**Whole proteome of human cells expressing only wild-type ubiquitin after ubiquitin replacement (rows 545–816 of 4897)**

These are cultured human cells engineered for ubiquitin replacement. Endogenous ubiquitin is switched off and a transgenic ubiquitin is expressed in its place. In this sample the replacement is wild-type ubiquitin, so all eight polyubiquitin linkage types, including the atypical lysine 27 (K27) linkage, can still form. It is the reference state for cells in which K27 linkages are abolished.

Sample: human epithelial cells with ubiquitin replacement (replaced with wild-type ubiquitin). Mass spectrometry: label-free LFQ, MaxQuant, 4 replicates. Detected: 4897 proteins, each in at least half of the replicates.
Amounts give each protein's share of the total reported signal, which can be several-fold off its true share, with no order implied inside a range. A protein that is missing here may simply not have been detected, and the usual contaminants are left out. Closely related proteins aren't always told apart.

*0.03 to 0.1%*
- ACO2 (Aconitate hydratase, mitochondrial)
- ADAR (Double-stranded RNA-specific adenosine deaminase)
- BZW1 (eIF5-mimic protein 2)
- CDK1 (Cyclin-dependent kinase 1)
- CSDE1 (Cold shock domain-containing protein E1)
- DDX27 (Probable ATP-dependent RNA helicase DDX27)
- DPYSL2 (Dihydropyrimidinase-related protein 2)
- EIF3G (Eukaryotic translation initiation factor 3 subunit G)
- FKBP3 (Peptidyl-prolyl cis-trans isomerase FKBP3)
- FTSJ3 (pre-rRNA 2'-O-ribose RNA methyltransferase FTSJ3)
- GRSF1 (G-rich sequence factor 1)
- HDAC2 (Histone deacetylase 2)
- HLA-A (HLA class I histocompatibility antigen, A alpha chain)
- ITGA3 (Integrin alpha-3)
- LASP1 (LIM and SH3 domain protein 1)
- MOGS (Mannosyl-oligosaccharide glucosidase)
- MSH6 (DNA mismatch repair protein Msh6)
- NUP93 (Nuclear pore complex protein Nup93)
- PDHB (Pyruvate dehydrogenase E1 component subunit beta, mitochondrial)
- PHGDH (D-3-phosphoglycerate dehydrogenase)
- PPM1G (Protein phosphatase 1G)
- PSMA2 (Proteasome subunit alpha type-2)
- PSMA3 (Proteasome subunit alpha type-3)
- PSMA6 (Proteasome subunit alpha type-6)
- PSMB1 (Proteasome subunit beta type-1)
- PSME2 (Proteasome activator complex subunit 2)
- RANGAP1 (Ran GTPase-activating protein 1)
- RBM28 (RNA-binding protein 28)
- RCN1 (Reticulocalbin-1)
- RPL35A (Large ribosomal subunit protein eL33)
- SF1 (Splicing factor 1)
- SMARCC2 (SWI/SNF complex subunit SMARCC2)
- SRSF2 (Serine/arginine-rich splicing factor 2)
- SRSF4 (Serine/arginine-rich splicing factor 4)
- SSR4 (Translocon-associated protein subunit delta)
- STOML2 (Stomatin-like protein 2, mitochondrial)
- TAF15 (TATA-binding protein-associated factor 2N)
- TARDBP (TAR DNA-binding protein 43)
- TOMM70 (Mitochondrial import receptor subunit TOM70)
- TUBB6 (Tubulin beta-6 chain)
- UQCRFS1/UQCRFS1P1 (Cytochrome b-c1 complex subunit Rieske, mitochondrial)
- UQCRH/UQCRHL (Cytochrome b-c1 complex subunit 6, mitochondrial)
- USP5 (Ubiquitin carboxyl-terminal hydrolase 5)
- VDAC3 (Non-selective voltage-gated ion channel VDAC3)
- YARS2 (Tyrosine--tRNA ligase, mitochondrial)

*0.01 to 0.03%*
- ABCF2 (ATP-binding cassette sub-family F member 2)
- ACADVL (Very long-chain specific acyl-CoA dehydrogenase, mitochondrial)
- ACIN1 (Apoptotic chromatin condensation inducer in the nucleus)
- ACTR1A (Alpha-centractin)
- AFG3L2 (Mitochondrial inner membrane m-AAA protease component AFG3L2)
- AGPS (Alkyldihydroxyacetonephosphate synthase, peroxisomal)
- AIFM1 (Apoptosis-inducing factor 1, mitochondrial)
- AIMP1 (Aminoacyl tRNA synthase complex-interacting multifunctional protein 1)
- AIMP2 (Aminoacyl tRNA synthase complex-interacting multifunctional protein 2)
- ANLN (Anillin)
- ANP32A (Acidic leucine-rich nuclear phosphoprotein 32 family member A)
- AP2B1 (AP-2 complex subunit beta)
- APMAP (Adipocyte plasma membrane-associated protein)
- ARCN1 (Coatomer subunit delta)
- ARF4 (ADP-ribosylation factor 4)
- ASNS (Asparagine synthetase [glutamine-hydrolyzing])
- ATAD3A (ATPase family AAA domain-containing protein 3A)
- ATP1B1 (Sodium/potassium-transporting ATPase subunit beta-1)
- ATP1B3 (Sodium/potassium-transporting ATPase subunit beta-3)
- ATP2A2 (Sarcoplasmic/endoplasmic reticulum calcium ATPase 2)
- B2M (Beta-2-microglobulin)
- BAZ1B (Tyrosine-protein kinase BAZ1B)
- BOP1 (Ribosome biogenesis protein BOP1)
- BRIX1 (Ribosome biogenesis protein BRX1 homolog)
- BSG (Basigin)
- BTF3 (Transcription factor BTF3)
- BUB3 (Mitotic checkpoint protein BUB3)
- CALD1 (Caldesmon)
- CAPZA1 (F-actin-capping protein subunit alpha-1)
- CAPZB (F-actin-capping protein subunit beta)
- CAV1 (Caveolin-1)
- CBX5 (Chromobox protein homolog 5)
- CD9 (CD9 antigen)
- CKMT1A (Creatine kinase U-type, mitochondrial)
- CLIC4 (Chloride intracellular channel protein 4)
- CNDP2 (Cytosolic non-specific dipeptidase)
- COPB2 (Coatomer subunit beta')
- COPG1 (Coatomer subunit gamma-1)
- CPOX (Oxygen-dependent coproporphyrinogen-III oxidase, mitochondrial)
- CPSF7 (Cleavage and polyadenylation specificity factor subunit 7)
- CSNK2A2 (Casein kinase II subunit alpha')
- CTNNA1 (Catenin alpha-1)
- CTTN (Src substrate cortactin)
- CYB5B (Cytochrome b5 type B)
- CYC1 (Cytochrome c1, heme protein, mitochondrial)
- CYCS (Cytochrome c)
- DAP3 (Small ribosomal subunit protein mS29)
- DDX42 (ATP-dependent RNA helicase DDX42)
- DDX46 (Probable ATP-dependent RNA helicase DDX46)
- DKC1 (H/ACA ribonucleoprotein complex subunit DKC1)
- DLST (Dihydrolipoyllysine-residue succinyltransferase component of 2-oxoglutarate dehydrogenase complex, mitochondrial)
- DNAJA2 (DnaJ homolog subfamily A member 2)
- DNAJB1 (DnaJ homolog subfamily B member 1)
- DNAJC8 (DnaJ homolog subfamily C member 8)
- DNM1L (Dynamin-1-like protein)
- DNMT1 (DNA (cytosine-5)-methyltransferase 1)
- EBNA1BP2 (Probable rRNA-processing protein EBP2)
- ECHS1 (Enoyl-CoA hydratase, mitochondrial)
- EDF1 (Endothelial differentiation-related factor 1)
- EHD1 (EH domain-containing protein 1)
- EIF2S3/EIF2S3B (Eukaryotic translation initiation factor 2 subunit 3)
- EIF4H (Eukaryotic translation initiation factor 4H)
- ERP44 (Endoplasmic reticulum resident protein 44)
- EWSR1 (RNA-binding protein EWS)
- EXOSC10 (Exosome complex component 10)
- FABP5 (Fatty acid-binding protein 5)
- FARSB (Phenylalanine--tRNA ligase beta subunit)
- FMC1/LUC7L2 (Protein FMC1 homolog)
- GEMIN5 (Gem-associated protein 5)
- GFPT1 (Glutamine--fructose-6-phosphate aminotransferase [isomerizing] 1)
- GLRX3 (Glutaredoxin-3)
- GNL3 (Guanine nucleotide-binding protein-like 3)
- GOT1 (Aspartate aminotransferase, cytoplasmic)
- GPD2 (Glycerol-3-phosphate dehydrogenase, mitochondrial)
- GRPEL1 (GrpE protein homolog 1, mitochondrial)
- GSPT1 (Eukaryotic peptide chain release factor GTP-binding subunit ERF3A)
- GSTO1 (Glutathione S-transferase omega-1)
- GTPBP4 (GTP-binding protein 4)
- H3-3A (Histone H3.3)
- HACD3 (Very-long-chain (3R)-3-hydroxyacyl-CoA dehydratase 3)
- HCFC1 (Host cell factor 1)
- HDGF (Hepatoma-derived growth factor)
- HMOX2 (Heme oxygenase 2)
- HNRNPH2 (Heterogeneous nuclear ribonucleoprotein H2)
- HNRNPUL2 (Heterogeneous nuclear ribonucleoprotein U-like protein 2)
- HP1BP3 (Heterochromatin protein 1-binding protein 3)
- HUWE1 (E3 ubiquitin-protein ligase HUWE1)
- IGF2BP2 (Insulin-like growth factor 2 mRNA-binding protein 2)
- ITGA2 (Integrin alpha-2)
- KPNA4 (Importin subunit alpha-3)
- LAP3 (Cytosol aminopeptidase)
- LARP1 (La-related protein 1)
- LMAN2 (Vesicular integral-membrane protein VIP36)
- LONP1 (Lon protease homolog, mitochondrial)
- MACF1 (Microtubule-actin cross-linking factor 1, isoforms 1/2/3/4/5)
- MANF (Mesencephalic astrocyte-derived neurotrophic factor)
- MAPRE1 (Microtubule-associated protein RP/EB family member 1)
- MARS1 (Methionine--tRNA ligase, cytoplasmic)
- MAT2A (S-adenosylmethionine synthase isoform type-2)
- MCAM (Cell surface glycoprotein MUC18)
- MISP (Mitotic interactor and substrate of PLK1)
- MRPS9 (Small ribosomal subunit protein uS9m)
- MSH2 (DNA mismatch repair protein Msh2)
- MT-CO2 (Cytochrome c oxidase subunit 2)
- MTA2 (Metastasis-associated protein MTA2)
- MTCH2 (Mitochondrial carrier homolog 2)
- MVP (Major vault protein)
- NAA15 (N-alpha-acetyltransferase 15, NatA auxiliary subunit)
- NAMPT (Nicotinamide phosphoribosyltransferase)
- NAP1L4 (Nucleosome assembly protein 1-like 4)
- NARS1 (Asparagine--tRNA ligase, cytoplasmic)
- NCAPD2 (Condensin complex subunit 1)
- NDUFA9 (NADH dehydrogenase [ubiquinone] 1 alpha subcomplex subunit 9, mitochondrial)
- NDUFS1 (NADH-ubiquinone oxidoreductase 75 kDa subunit, mitochondrial)
- NDUFS3 (NADH dehydrogenase [ubiquinone] iron-sulfur protein 3, mitochondrial)
- NIP7 (60S ribosome subunit biogenesis protein NIP7 homolog)
- NOC2L (Nucleolar complex protein 2 homolog)
- NOL6 (Nucleolar protein 6)
- NOMO2/NOMO3 (BOS complex subunit NOMO2)
- NSDHL (Sterol-4-alpha-carboxylate 3-dehydrogenase, decarboxylating)
- NSF (Vesicle-fusing ATPase)
- NUMA1 (Nuclear mitotic apparatus protein 1)
- NUP155 (Nuclear pore complex protein Nup155)
- NUP160 (Nuclear pore complex protein Nup160)
- NUP205 (Nuclear pore complex protein Nup205)
- NUP98 (Nuclear pore complex protein Nup98-Nup96)
- NUTF2 (Nuclear transport factor 2)
- OGDH (2-oxoglutarate dehydrogenase complex component E1)
- OLA1 (Obg-like ATPase 1)
- OPA1 (Dynamin-like GTPase OPA1, mitochondrial)
- PABPC4 (Polyadenylate-binding protein 4)
- PARK7 (Parkinson disease protein 7)
- PDHA1 (Pyruvate dehydrogenase E1 component subunit alpha, somatic form, mitochondrial)
- PDS5A (Sister chromatid cohesion protein PDS5 homolog A)
- PELP1 (Proline-, glutamic acid- and leucine-rich protein 1)
- PGAM5 (Serine/threonine-protein phosphatase PGAM5, mitochondrial)
- PGD (6-phosphogluconate dehydrogenase, decarboxylating)
- PLIN3 (Perilipin-3)
- PMPCA (Mitochondrial-processing peptidase subunit alpha)
- PNP (Purine nucleoside phosphorylase)
- PRMT1 (Protein arginine N-methyltransferase 1)
- PRPF40A (Pre-mRNA-processing factor 40 homolog A)
- PRPF6 (Pre-mRNA-processing factor 6)
- PRPS1/PRPS1L1 (Ribose-phosphate pyrophosphokinase 1)
- PSMA4 (Proteasome subunit alpha type-4)
- PSMB3 (Proteasome subunit beta type-3)
- PSMC2 (26S proteasome regulatory subunit 7)
- PSMD12 (26S proteasome non-ATPase regulatory subunit 12)
- PSME3 (Proteasome activator complex subunit 3)
- PTGES2 (Prostaglandin E synthase 2)
- PTMA (Prothymosin alpha)
- PYGL (Glycogen phosphorylase, liver form)
- RAB10 (Ras-related protein Rab-10)
- RAB1A (Ras-related protein Rab-1A)
- RAD23B (UV excision repair protein RAD23 homolog B)
- RAD50 (DNA repair protein RAD50)
- RBM25 (RNA-binding protein 25)
- RBM8A (RNA-binding protein 8A)
- RCC1 (Regulator of chromosome condensation)
- RFC1 (Replication factor C subunit 1)
- RFC5 (Replication factor C subunit 5)
- RHOA (Transforming protein RhoA)
- RHOC (Rho-related GTP-binding protein RhoC)
- RPL22 (Large ribosomal subunit protein eL22)
- RPL32 (Large ribosomal subunit protein eL32)
- RPS27 (Small ribosomal subunit protein eS27)
- RRP9 (U3 small nucleolar RNA-interacting protein 2)
- SAP18 (Histone deacetylase complex subunit SAP18)
- SAR1A (Small COPII coat GTPase SAR1A)
- SARNP (SAP domain-containing ribonucleoprotein)
- SART1 (U4/U6.U5 tri-snRNP-associated protein 1)
- SCRIB (Protein scribble homolog)
- SDHB (Succinate dehydrogenase [ubiquinone] iron-sulfur subunit, mitochondrial)
- SEC31A (Protein transport protein Sec31A)
- SEPTIN11 (Septin-11)
- SF3B4 (Splicing factor 3B subunit 4)
- SKP1 (S-phase kinase-associated protein 1)
- SLC1A5 (Neutral amino acid transporter B(0))
- SLC25A13 (Electrogenic aspartate/glutamate antiporter SLC25A13, mitochondrial)
- SLIRP (SRA stem-loop-interacting RNA-binding protein, mitochondrial)
- SLTM (SAFB-like transcription modulator)
- SMARCC1 (SWI/SNF complex subunit SMARCC1)
- SMC4 (Structural maintenance of chromosomes protein 4)
- SMCHD1 (Structural maintenance of chromosomes flexible hinge domain-containing protein 1)
- SNRPA1 (U2 small nuclear ribonucleoprotein A')
- SNRPB2 (U2 small nuclear ribonucleoprotein B'')
- SNRPD1 (Small nuclear ribonucleoprotein Sm D1)
- SNRPE (Small nuclear ribonucleoprotein E)
- SNRPG/SNRPGP15 (Small nuclear ribonucleoprotein G)
- SNW1 (SNW domain-containing protein 1)
- SON (Protein SON)
- SRP14 (Signal recognition particle 14 kDa protein)
- SRP72 (Signal recognition particle subunit SRP72)
- SRRT (Serrate RNA effector molecule homolog)
- SRSF6 (Serine/arginine-rich splicing factor 6)
- SRSF9 (Serine/arginine-rich splicing factor 9)
- ST13/ST13P5/ST13P4 (Hsc70-interacting protein)
- SUCLG2 (Succinate--CoA ligase [GDP-forming] subunit beta, mitochondrial)
- SUMO2 (Small ubiquitin-related modifier 2)
- SUPT6H (Transcription elongation factor SPT6)
- TALDO1 (Transaldolase)
- TBRG4 (FAST kinase domain-containing protein 4)
- TFAM (Transcription factor A, mitochondrial)
- TIMM44 (Mitochondrial import inner membrane translocase subunit TIM44)
- TJP1 (Tight junction protein 1)
- TMED10 (Transmembrane emp24 domain-containing protein 10)
- TMEM43 (Transmembrane protein 43)
- TMPO (Lamina-associated polypeptide 2, isoform alpha)
- TMSB10 (Thymosin beta-10)
- TMSB4X (Thymosin beta-4)
- TOMM34 (Mitochondrial import receptor subunit TOM34)
- TOMM40 (Mitochondrial import receptor subunit TOM40 homolog)
- TPX2 (Targeting protein for Xklp2)
- TRMT10C (tRNA methyltransferase 10 homolog C)
- TSN (Translin)
- TWF2 (Twinfilin-2)
- U2AF1/U2AF1L4 (Splicing factor U2AF 35 kDa subunit)
- U2SURP (U2 snRNP-associated SURP motif-containing protein)
- UBAP2L (Ubiquitin-associated protein 2-like)
- UBE2L3/UBE2L5 (Ubiquitin-conjugating enzyme E2 L3)
- USP10 (Ubiquitin carboxyl-terminal hydrolase 10)
- VAPB (Vesicle-associated membrane protein-associated protein B/C)
- VPS35 (Vacuolar protein sorting-associated protein 35)
- WBP11 (WW domain-binding protein 11)
- WDR12 (Ribosome biogenesis protein WDR12)
- ZFR (Zinc finger RNA-binding protein)
- ZYX (Zyxin)